## Streptomyces coelicolor SCO5397 (Large Ala/Glu-rich protein)

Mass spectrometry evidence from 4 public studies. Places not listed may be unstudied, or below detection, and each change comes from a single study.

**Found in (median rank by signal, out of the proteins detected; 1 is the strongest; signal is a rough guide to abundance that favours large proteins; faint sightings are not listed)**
- cultured cells  rank 920 of 1900 (4 studies, 520 to 1200)

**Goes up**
- Streptomyces coelicolor colonies grown on SFM agar | strain 2H1I vs wild type | 1.7x (n=3)
- Streptomyces coelicolor colonies grown on SFM agar | strain 9H1A vs wild type | 1.8x (n=3)